Proteins in 2 mm full-thickness human skin punch biopsies [1-349 of 5247]

Small 2 mm punch biopsies of human skin, spanning epidermis and dermis, were dissolved in pure trifluoroacetic acid. The lysates were then cleaned up on magnetic beads (SP3), digested with trypsin and measured by label-free data-independent acquisition. The acid lysis leaves much of the collagen-rich extracellular matrix undissolved, which should let less abundant cellular proteins be detected.

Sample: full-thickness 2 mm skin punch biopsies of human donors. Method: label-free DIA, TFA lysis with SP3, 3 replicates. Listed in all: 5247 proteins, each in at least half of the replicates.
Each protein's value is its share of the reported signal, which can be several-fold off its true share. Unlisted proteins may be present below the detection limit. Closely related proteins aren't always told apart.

  Albumin (ALB) [P02768]  6.1%
  Keratin, type I cytoskeletal 10 (KRT10) [P13645]  4.3%
  Keratin, type II cytoskeletal 1 (KRT1) [P04264]  4.2%
  Collagen alpha-1(I) chain (COL1A1) [P02452]  4%
  Keratin, type I cytoskeletal 14 (KRT14) [P02533]  2.6%
  Keratin, type II cytoskeletal 2 epidermal (KRT2) [P35908]  2.5%
  Keratin, type II cytoskeletal 5 (KRT5) [P13647]  2.5%
  Hemoglobin subunit beta (HBB) [P68871]  2.4%
  Histone H4 (H4C1) [P62805]  1.7%
  Hemoglobin subunit alpha (HBA1) [P69905]  1.7%
  Histone H3.3 (H3-3A) [P84243]  1.6%
  Galectin-7 (LGALS7) [P47929]  1.5%
  Histone H2B type F-S (H2BC12L) [P57053]  1.5%
  Collagen alpha-2(I) chain (COL1A2) [P08123]  1.5%
  Actin, gamma-enteric smooth muscle (ACTG2) [P63267]  1.3%
  Actin, cytoplasmic 1 (ACTB) [P60709]  1.2%
  Lumican (LUM) [P51884]  1.1%
  Decorin (DCN) [P07585]  0.82%
  Beta-actin-like protein 2 (ACTBL2) [Q562R1]  0.77%
  Vimentin (VIM) [P08670]  0.67%
  Immunoglobulin heavy constant gamma 1 (IGHG1) [P01857]  0.63%
  Annexin A2 (ANXA2) [P07355]  0.6%
  14-3-3 protein sigma (SFN) [P31947]  0.58%
  Mimecan (OGN) [P20774]  0.57%
  Histone H2AX (H2AX) [P16104]  0.54%
  Collagen alpha-3(VI) chain (COL6A3) [P12111]  0.54%
  Immunoglobulin kappa constant (IGKC) [P01834]  0.53%
  Epiplakin (EPPK1) [P58107]  0.45%
  Serotransferrin (TF) [P02787]  0.43%
  14-3-3 protein theta (YWHAQ) [P27348]  0.38%
  Collagen alpha-1(III) chain (COL3A1) [P02461]  0.37%
  Junction plakoglobin (JUP) [P14923]  0.37%
  Peptidyl-prolyl cis-trans isomerase A (PPIA) [P62937]  0.34%
  Elongation factor 1-alpha 2 (EEF1A2) [Q05639]  0.34%
  Desmoplakin (DSP) [P15924]  0.33%
  Elongation factor 1-alpha 1 (EEF1A1) [P68104]  0.32%
  Heat shock protein beta-1 (HSPB1) [P04792]  0.32%
  Protein S100-A6 (S100A6) [P06703]  0.31%
  Apolipoprotein A-I (APOA1) [P02647]  0.3%
  Polyubiquitin-B (UBB) [P0CG47]  0.29%
  Alpha-1-antitrypsin (SERPINA1) [P01009]  0.29%
  Microfibril-associated glycoprotein 4 (MFAP4) [P55083]  0.29%
  Neuroblast differentiation-associated protein AHNAK (AHNAK) [Q09666]  0.28%
  Fibrinogen gamma chain (FGG) [P02679]  0.28%
  Glyceraldehyde-3-phosphate dehydrogenase (GAPDH) [P04406]  0.27%
  Prelamin-A/C (LMNA) [P02545]  0.27%
  Filaggrin (FLG) [P20930]  0.27%
  Protein S100-A10 (S100A10) [P60903]  0.27%
  Immunoglobulin lambda constant 2 (IGLC2/IGLC3) [P0DOY2]  0.26%
  Catenin beta-1 (CTNNB1) [P35222]  0.25%
  Desmoglein-1 (DSG1) [Q02413]  0.25%
  Collagen alpha-2(VI) chain (COL6A2) [P12110]  0.25%
  Collagen alpha-1(VI) chain (COL6A1) [P12109]  0.25%
  Heat shock cognate 71 kDa protein (HSPA8) [P11142]  0.25%
  Caveolae-associated protein 1 (CAVIN1) [Q6NZI2]  0.25%
  Immunoglobulin lambda-like polypeptide 5 (IGLL5) [B9A064]  0.24%
  Prolargin (PRELP) [P51888]  0.24%
  Myosin-9 (MYH9) [P35579]  0.22%
  14-3-3 protein zeta/delta (YWHAZ) [P63104]  0.22%
  X-ray repair cross-complementing protein 6 (XRCC6) [P12956]  0.22%
  Filamin-B (FLNB) [O75369]  0.21%
  Plectin (PLEC) [Q15149]  0.2%
  Histone H2A type 2-B (H2AC21) [Q8IUE6]  0.2%
  Superoxide dismutase [Mn], mitochondrial (SOD2) [P04179]  0.2%
  Glutathione S-transferase P (GSTP1) [P09211]  0.2%
  Dermatopontin (DPT) [Q07507]  0.2%
  Sorbitol dehydrogenase (SORD) [Q00796]  0.2%
  Tubulin beta chain (TUBB) [P07437]  0.2%
  Calmodulin-like protein 3 (CALML3) [P27482]  0.19%
  Alpha-enolase (ENO1) [P06733]  0.18%
  Heat shock 70 kDa protein 1A (HSPA1A/HSPA1B) [P0DMV8]  0.18%
  Immunoglobulin heavy constant gamma 2 (IGHG2) [P01859]  0.18%
  Protein AHNAK2 (AHNAK2) [Q8IVF2]  0.17%
  Unconventional myosin-XVIIIa (MYO18A) [Q92614]  0.17%
  Extracellular superoxide dismutase [Cu-Zn] (SOD3) [P08294]  0.17%
  Plakophilin-1 (PKP1) [Q13835]  0.16%
  Pyruvate kinase PKM (PKM) [P14618]  0.16%
  Extended synaptotagmin-1 (ESYT1) [Q9BSJ8]  0.16%
  Histone H2A type 1 (H2AC11/H2AC20/H2AC18/…) [P0C0S8]  0.16%
  Annexin A1 (ANXA1) [P04083]  0.15%
  Protein S100-A11 (S100A11) [P31949]  0.15%
  Galectin-1 (LGALS1) [P09382]  0.14%
  Histone H2B type 1-J (H2BC11) [P06899]  0.14%
  Transmembrane glycoprotein NMB (GPNMB) [Q14956]  0.14%
  Large ribosomal subunit protein uL30 (RPL7) [P18124]  0.14%
  Cystatin-C (CST3) [P01034]  0.13%
  Macrophage migration inhibitory factor (MIF) [P14174]  0.13%
  Hemopexin (HPX) [P02790]  0.13%
  Tubulin alpha-4A chain (TUBA4A) [P68366]  0.12%
  Myosin light polypeptide 6 (MYL6) [P60660]  0.12%
  Haptoglobin (HP) [P00738]  0.12%
  Ezrin (EZR) [P15311]  0.12%
  Profilin-1 (PFN1) [P07737]  0.12%
  Peroxiredoxin-1 (PRDX1) [Q06830]  0.12%
  Alpha-2-macroglobulin (A2M) [P01023]  0.12%
  Cofilin-1 (CFL1) [P23528]  0.12%
  Heterogeneous nuclear ribonucleoprotein U-like protein 2 (HNRNPUL2) [Q1KMD3]  0.12%
  Biglycan (BGN) [P21810]  0.12%
  Triosephosphate isomerase (TPI1) [P60174]  0.12%
  Immunoglobulin heavy constant alpha 1 (IGHA1) [P01876]  0.11%
  Tubulin alpha-1C chain (TUBA1C) [Q9BQE3]  0.11%
  Tryptase beta-2 (TPSB2/TPSAB1) [P20231]  0.11%
  Structural maintenance of chromosomes protein 3 (SMC3) [Q9UQE7]  0.11%
  Calmodulin-1 (CALM1/CALM2/CALM3) [P0DP23]  0.11%
  Tubulin beta-4B chain (TUBB4B) [P68371]  0.11%
  Galectin-3 (LGALS3) [P17931]  0.11%
  Large ribosomal subunit protein uL5 (RPL11) [P62913]  0.11%
  Phosphatidylethanolamine-binding protein 1 (PEBP1) [P30086]  0.1%
  Small ribosomal subunit protein uS17 (RPS11) [P62280]  0.1%
  Gamma-glutamylcyclotransferase (GGCT) [O75223]  0.1%
  Transgelin-2 (TAGLN2) [P37802]  0.1%
  Gelsolin (GSN) [P06396]  0.1%
  Annexin A5 (ANXA5) [P08758]  0.099%
  Immunoglobulin heavy constant gamma 3 (IGHG3) [P01860]  0.099%
  L-lactate dehydrogenase A chain (LDHA) [P00338]  0.098%
  Fructose-bisphosphate aldolase A (ALDOA) [P04075]  0.098%
  Eukaryotic translation initiation factor 5A-1 (EIF5A) [P63241]  0.095%
  Tubulin beta-3 chain (TUBB3) [Q13509]  0.094%
  Transgelin (TAGLN) [Q01995]  0.091%
  Phosphoglycerate kinase 1 (PGK1) [P00558]  0.091%
  Clathrin interactor 1 (CLINT1) [Q14677]  0.09%
  Calmodulin-like protein 5 (CALML5) [Q9NZT1]  0.09%
  Alpha-2-HS-glycoprotein (AHSG) [P02765]  0.089%
  Actin, alpha skeletal muscle (ACTA1) [P68133]  0.089%
  Charged multivesicular body protein 4b (CHMP4B) [Q9H444]  0.088%
  Keratin, type I cytoskeletal 15 (KRT15) [P19012]  0.088%
  Thioredoxin (TXN) [P10599]  0.088%
  Trifunctional enzyme subunit alpha, mitochondrial (HADHA) [P40939]  0.087%
  Alpha-1-acid glycoprotein 1 (ORM1) [P02763]  0.086%
  C-1-tetrahydrofolate synthase, cytoplasmic (MTHFD1) [P11586]  0.085%
  SH3 domain-binding protein 1 (SH3BP1) [Q9Y3L3]  0.084%
  Heterogeneous nuclear ribonucleoproteins A2/B1 (HNRNPA2B1) [P22626]  0.083%
  Hemoglobin subunit delta (HBD) [P02042]  0.083%
  Nucleophosmin (NPM1) [P06748]  0.082%
  Transmembrane protein 40 (TMEM40) [Q8WWA1]  0.081%
  Heat shock protein 75 kDa, mitochondrial (TRAP1) [Q12931]  0.081%
  Collagen alpha-1(V) chain (COL5A1) [P20908]  0.08%
  14-3-3 protein gamma (YWHAG) [P61981]  0.08%
  Tubulin beta-4A chain (TUBB4A) [P04350]  0.079%
  Vigilin (HDLBP) [Q00341]  0.076%
  Serpin B5 (SERPINB5) [P36952]  0.076%
  Alpha-actinin-4 (ACTN4) [O43707]  0.076%
  Sciellin (SCEL) [O95171]  0.071%
  Tripartite motif-containing protein 29 (TRIM29) [Q14134]  0.071%
  Long-chain-fatty-acid--CoA ligase 1 (ACSL1) [P33121]  0.07%
  Protein S100-A4 (S100A4) [P26447]  0.069%
  Desmin (DES) [P17661]  0.068%
  Peroxiredoxin-2 (PRDX2) [P32119]  0.067%
  Serine/threonine-protein phosphatase CPPED1 (CPPED1) [Q9BRF8]  0.067%
  ATP synthase F(1) complex subunit alpha, mitochondrial (ATP5F1A) [P25705]  0.067%
  SAFB-like transcription modulator (SLTM) [Q9NWH9]  0.066%
  Rho-related GTP-binding protein RhoB (RHOB) [P62745]  0.066%
  Heterogeneous nuclear ribonucleoprotein D0 (HNRNPD) [Q14103]  0.066%
  Small ribosomal subunit protein eS8 (RPS8) [P62241]  0.066%
  Desmocollin-3 (DSC3) [Q14574]  0.066%
  Acyl-CoA-binding protein (DBI) [P07108]  0.066%
  Insulin-degrading enzyme (IDE) [P14735]  0.066%
  Target of Nesh-SH3 (ABI3BP) [Q7Z7G0]  0.065%
  Filaggrin-2 (FLG2) [Q5D862]  0.063%
  Nucleoside diphosphate kinase A (NME1) [P15531]  0.063%
  ATP synthase F(1) complex subunit beta, mitochondrial (ATP5F1B) [P06576]  0.063%
  Endoplasmin (HSP90B1) [P14625]  0.063%
  Desmocollin-1 (DSC1) [Q08554]  0.063%
  Large ribosomal subunit protein uL24 (RPL26) [P61254]  0.062%
  Elongation factor 1-gamma (EEF1G) [P26641]  0.062%
  WD40 repeat-containing protein SMU1 (SMU1) [Q2TAY7]  0.061%
  Aminopeptidase N (ANPEP) [P15144]  0.06%
  NADH dehydrogenase [ubiquinone] iron-sulfur protein 3, mitochondrial (NDUFS3) [O75489]  0.06%
  Very-long-chain 3-oxoacyl-CoA reductase (HSD17B12) [Q53GQ0]  0.06%
  Fermitin family homolog 2 (FERMT2) [Q96AC1]  0.06%
  Loricrin (LORICRIN) [P23490]  0.06%
  ADP/ATP translocase 2 (SLC25A5) [P05141]  0.059%
  Coagulation factor XIII A chain (F13A1) [P00488]  0.059%
  Non-POU domain-containing octamer-binding protein (NONO) [Q15233]  0.059%
  Protein O-GlcNAcase (OGA) [O60502]  0.059%
  Peptidyl-prolyl cis-trans isomerase B (PPIB) [P23284]  0.058%
  Septin-9 (SEPTIN9) [Q9UHD8]  0.058%
  Complement C3 (C3) [P01024]  0.057%
  14-3-3 protein beta/alpha (YWHAB) [P31946]  0.057%
  Reticulon-4 (RTN4) [Q9NQC3]  0.057%
  Myosin regulatory light polypeptide 9 (MYL9) [P24844]  0.056%
  Stress-70 protein, mitochondrial (HSPA9) [P38646]  0.055%
  Fibrinogen alpha chain (FGA) [P02671]  0.055%
  Filamin-A (FLNA) [P21333]  0.054%
  Heterogeneous nuclear ribonucleoprotein A3 (HNRNPA3) [P51991]  0.054%
  Periplakin (PPL) [O60437]  0.054%
  Heat shock protein HSP 90-alpha (HSP90AA1) [P07900]  0.054%
  Superoxide dismutase [Cu-Zn] (SOD1) [P00441]  0.054%
  Sideroflexin-3 (SFXN3) [Q9BWM7]  0.053%
  Nucleolin (NCL) [P19338]  0.053%
  Cathepsin G (CTSG) [P08311]  0.053%
  Heterogeneous nuclear ribonucleoproteins C1/C2 (HNRNPC) [P07910]  0.053%
  Cystatin-B (CSTB) [P04080]  0.053%
  Carbonyl reductase [NADPH] 1 (CBR1) [P16152]  0.053%
  Histone H2A.Z (H2AZ1/H2AZ2) [P0C0S5]  0.052%
  Tenascin-X (TNXB) [P22105]  0.052%
  Small ribosomal subunit protein uS11 (RPS14) [P62263]  0.052%
  Methylcrotonoyl-CoA carboxylase beta chain, mitochondrial (MCCC2) [Q9HCC0]  0.052%
  Apolipoprotein B-100 (APOB) [P04114]  0.052%
  Heterogeneous nuclear ribonucleoprotein K (HNRNPK) [P61978]  0.052%
  Fibronectin (FN1) [P02751]  0.051%
  Phosphoglycerate mutase 1 (PGAM1) [P18669]  0.051%
  Unconventional myosin-Id (MYO1D) [O94832]  0.051%
  14-3-3 protein epsilon (YWHAE) [P62258]  0.051%
  Importin subunit beta-1 (KPNB1) [Q14974]  0.051%
  Alpha-1-antichymotrypsin (SERPINA3) [P01011]  0.051%
  Serum amyloid P-component (APCS) [P02743]  0.05%
  GTP-binding nuclear protein Ran (RAN) [P62826]  0.05%
  Fibrinogen beta chain (FGB) [P02675]  0.05%
  Probable ATP-dependent RNA helicase DDX5 (DDX5) [P17844]  0.05%
  Chymase (CMA1) [P23946]  0.049%
  Junctional adhesion molecule A (F11R) [Q9Y624]  0.049%
  T-complex protein 1 subunit delta (CCT4) [P50991]  0.049%
  Tubulin-specific chaperone A (TBCA) [O75347]  0.049%
  Large ribosomal subunit protein eL6 (RPL6) [Q02878]  0.049%
  Olfactomedin-like protein 1 (OLFML1) [Q6UWY5]  0.048%
  Basement membrane-specific heparan sulfate proteoglycan core protein (HSPG2) [P98160]  0.048%
  Suprabasin (SBSN) [Q6UWP8]  0.048%
  Small ribosomal subunit protein eS1 (RPS3A) [P61247]  0.048%
  Large ribosomal subunit protein uL11 (RPL12) [P30050]  0.047%
  Protein S100-A14 (S100A14) [Q9HCY8]  0.047%
  Actin-related protein 2/3 complex subunit 4 (ARPC4) [P59998]  0.047%
  Keratin, type II cytoskeletal 1b (KRT77) [Q7Z794]  0.047%
  Transthyretin (TTR) [P02766]  0.047%
  Myosin-14 (MYH14) [Q7Z406]  0.047%
  Hematopoietic lineage cell-specific protein (HCLS1) [P14317]  0.047%
  Caspase-14 (CASP14) [P31944]  0.047%
  Phosphomannomutase 2 (PMM2) [O15305]  0.046%
  Calponin-1 (CNN1) [P51911]  0.046%
  Protein disulfide-isomerase A3 (PDIA3) [P30101]  0.046%
  Annexin A8 (ANXA8) [P13928]  0.046%
  Macrophage-capping protein (CAPG) [P40121]  0.046%
  10 kDa heat shock protein, mitochondrial (HSPE1) [P61604]  0.046%
  Elongation factor 2 (EEF2) [P13639]  0.046%
  Vinculin (VCL) [P18206]  0.046%
  Small ribosomal subunit protein uS9 (RPS16) [P62249]  0.045%
  Mast cell carboxypeptidase A (CPA3) [P15088]  0.045%
  Ribonuclease inhibitor (RNH1) [P13489]  0.045%
  Signal transducer and activator of transcription 5A (STAT5A) [P42229]  0.044%
  Large ribosomal subunit protein eL18 (RPL18) [Q07020]  0.044%
  Small ribosomal subunit protein uS2 (RPSA) [P08865]  0.044%
  Large ribosomal subunit protein eL31 (RPL31) [P62899]  0.044%
  Apolipoprotein A-II (APOA2) [P02652]  0.044%
  Cysteine and glycine-rich protein 1 (CSRP1) [P21291]  0.043%
  Malate dehydrogenase, mitochondrial (MDH2) [P40926]  0.043%
  Large ribosomal subunit protein eL8 (RPL7A) [P62424]  0.043%
  Cytoskeleton-associated protein 5 (CKAP5) [Q14008]  0.043%
  SH3 domain-binding glutamic acid-rich-like protein 3 (SH3BGRL3) [Q9H299]  0.043%
  Lysosome-associated membrane glycoprotein 1 (LAMP1) [P11279]  0.043%
  Acyl-coenzyme A thioesterase 9, mitochondrial (ACOT9) [Q9Y305]  0.043%
  Large ribosomal subunit protein uL18 (RPL5) [P46777]  0.043%
  Collagen alpha-1(XII) chain (COL12A1) [Q99715]  0.042%
  Tropomodulin-3 (TMOD3) [Q9NYL9]  0.042%
  Large ribosomal subunit protein uL2 (RPL8) [P62917]  0.042%
  Large ribosomal subunit protein uL4 (RPL4) [P36578]  0.042%
  Tyrosine-protein phosphatase non-receptor type 13 (PTPN13) [Q12923]  0.042%
  Heterogeneous nuclear ribonucleoprotein A1 (HNRNPA1) [P09651]  0.042%
  Laminin subunit beta-2 (LAMB2) [P55268]  0.042%
  Peroxiredoxin-6 (PRDX6) [P30041]  0.042%
  Large ribosomal subunit protein uL1 (RPL10A) [P62906]  0.041%
  Chloride intracellular channel protein 1 (CLIC1) [O00299]  0.04%
  Small ribosomal subunit protein eS4, X isoform (RPS4X) [P62701]  0.04%
  Vitamin D-binding protein (GC) [P02774]  0.04%
  Annexin A4 (ANXA4) [P09525]  0.04%
  Cathepsin D (CTSD) [P07339]  0.04%
  Solute carrier family 25 member 3 (SLC25A3) [Q00325]  0.04%
  Creatine kinase B-type (CKB) [P12277]  0.04%
  Caveolin-1 (CAV1) [Q03135]  0.039%
  Moesin (MSN) [P26038]  0.039%
  Endoplasmic reticulum chaperone BiP (HSPA5) [P11021]  0.039%
  Prenylcysteine oxidase 1 (PCYOX1) [Q9UHG3]  0.039%
  Large ribosomal subunit protein eL14 (RPL14) [P50914]  0.039%
  Spectrin beta chain, non-erythrocytic 1 (SPTBN1) [Q01082]  0.039%
  Heterogeneous nuclear ribonucleoprotein U (HNRNPU) [Q00839]  0.039%
  Small ribosomal subunit protein uS10 (RPS20) [P60866]  0.039%
  Large ribosomal subunit protein eL22 (RPL22) [P35268]  0.039%
  CD44 antigen (CD44) [P16070]  0.038%
  60 kDa heat shock protein, mitochondrial (HSPD1) [P10809]  0.038%
  Annexin A7 (ANXA7) [P20073]  0.038%
  Destrin (DSTN) [P60981]  0.038%
  26S proteasome non-ATPase regulatory subunit 14 (PSMD14) [O00487]  0.038%
  Heat shock protein HSP 90-beta (HSP90AB1) [P08238]  0.038%
  Corticosteroid-binding globulin (SERPINA6) [P08185]  0.038%
  Large ribosomal subunit protein eL34 (RPL34) [P49207]  0.038%
  Tetranectin (CLEC3B) [P05452]  0.038%
  Small ribosomal subunit protein uS4 (RPS9) [P46781]  0.038%
  Small ribosomal subunit protein eS10 (RPS10) [P46783]  0.037%
  Ras-related protein Rab-14 (RAB14) [P61106]  0.037%
  Adenylate kinase 4, mitochondrial (AK4) [P27144]  0.037%
  Small ribosomal subunit protein uS13 (RPS18) [P62269]  0.037%
  Dihydrolipoyllysine-residue succinyltransferase component of 2-oxoglutarate dehydrogenase complex, mitochondrial (DLST) [P36957]  0.037%
  Oxysterol-binding protein 1 (OSBP) [P22059]  0.037%
  Proteolipid protein 2 (PLP2) [Q04941]  0.037%
  Plakophilin-3 (PKP3) [Q9Y446]  0.037%
  Protein POF1B (POF1B) [Q8WVV4]  0.037%
  Alpha-1-acid glycoprotein 2 (ORM2) [P19652]  0.037%
  Nuclear ubiquitous casein and cyclin-dependent kinase substrate 1 (NUCKS1) [Q9H1E3]  0.037%
  Transforming growth factor-beta-induced protein ig-h3 (TGFBI) [Q15582]  0.036%
  ADP-ribosylation factor 3 (ARF3/ARF1) [P61204]  0.036%
  Small ribosomal subunit protein uS3 (RPS3) [P23396]  0.036%
  Protein disulfide-isomerase (P4HB) [P07237]  0.036%
  Y-box-binding protein 3 (YBX3) [P16989]  0.036%
  Small ribosomal subunit protein uS5 (RPS2) [P15880]  0.036%
  Glucose-6-phosphate isomerase (GPI) [P06744]  0.036%
  Elongation factor 1-beta (EEF1B2) [P24534]  0.036%
  Flavin reductase (NADPH) (BLVRB) [P30043]  0.036%
  Small ribosomal subunit protein eS7 (RPS7) [P62081]  0.036%
  Protein S100-A16 (S100A16) [Q96FQ6]  0.036%
  Large ribosomal subunit protein eL13 (RPL13) [P26373]  0.035%
  Large ribosomal subunit protein eL27 (RPL27) [P61353]  0.035%
  Eukaryotic translation initiation factor 3 subunit C (EIF3C) [Q99613]  0.035%
  Copper-transporting ATPase 1 (ATP7A) [Q04656]  0.035%
  Kinesin-like protein KIF2A (KIF2A) [O00139]  0.035%
  Histone H1.4 (H1-4) [P10412]  0.035%
  Heterochromatin protein 1-binding protein 3 (HP1BP3) [Q5SSJ5]  0.034%
  Synaptic vesicle membrane protein VAT-1 homolog (VAT1) [Q99536]  0.034%
  Small ribosomal subunit protein eS28 (RPS28) [P62857]  0.034%
  Large ribosomal subunit protein eL21 (RPL21) [P46778]  0.034%
  Cullin-associated NEDD8-dissociated protein 1 (CAND1) [Q86VP6]  0.034%
  Myosin-11 (MYH11) [P35749]  0.034%
  Transforming protein RhoA (RHOA) [P61586]  0.034%
  Haloacid dehalogenase-like hydrolase domain-containing 5 (HDHD5) [Q9BXW7]  0.034%
  Large ribosomal subunit protein uL3 (RPL3) [P39023]  0.034%
  Staphylococcal nuclease domain-containing protein 1 (SND1) [Q7KZF4]  0.034%
  Talin-1 (TLN1) [Q9Y490]  0.033%
  Gamma-glutamyl hydrolase (GGH) [Q92820]  0.033%
  Malate dehydrogenase, cytoplasmic (MDH1) [P40925]  0.033%
  EH domain-containing protein 2 (EHD2) [Q9NZN4]  0.033%
  Charged multivesicular body protein 4a (CHMP4A) [Q9BY43]  0.033%
  Keratin, type II cytoskeletal 8 (KRT8) [P05787]  0.033%
  NADH-cytochrome b5 reductase 1 (CYB5R1) [Q9UHQ9]  0.033%
  Large ribosomal subunit protein eL32 (RPL32) [P62910]  0.033%
  Tripeptidyl-peptidase 1 (TPP1) [O14773]  0.033%
  Collagen alpha-2(V) chain (COL5A2) [P05997]  0.033%
  Ras-related C3 botulinum toxin substrate 2 (RAC2) [P15153]  0.032%
  Peptidyl-prolyl cis-trans isomerase FKBP1A (FKBP1A) [P62942]  0.032%
  Spectrin alpha chain, non-erythrocytic 1 (SPTAN1) [Q13813]  0.032%
  Small ribosomal subunit protein uS12 (RPS23) [P62266]  0.032%
  Intercellular adhesion molecule 1 (ICAM1) [P05362]  0.032%
  Small ribosomal subunit protein eS21 (RPS21) [P63220]  0.032%
  Large ribosomal subunit protein eL15 (RPL15) [P61313]  0.032%
  Glutathione S-transferase kappa 1 (GSTK1) [Q9Y2Q3]  0.032%
  Fibromodulin (FMOD) [Q06828]  0.032%
  STE20-like serine/threonine-protein kinase (SLK) [Q9H2G2]  0.032%
  Dynein light chain 1, cytoplasmic (DYNLL1) [P63167]  0.032%
  Dihydropyrimidinase-related protein 2 (DPYSL2) [Q16555]  0.032%
  Parkinson disease protein 7 (PARK7) [Q99497]  0.032%
  Exportin-2 (CSE1L) [P55060]  0.032%
  Periostin (POSTN) [Q15063]  0.031%

The top of the list combines epidermal keratins (KRT1, KRT10, KRT5, KRT14, KRT2), dermal matrix proteins (type I collagen, lumican, decorin, mimecan) and blood proteins such as albumin, hemoglobin and immunoglobulins. Skin is vascularised, so plasma and red-cell proteins are expected in any biopsy. Smooth-muscle actin probably comes from vessel walls and the small muscles attached to hair follicles.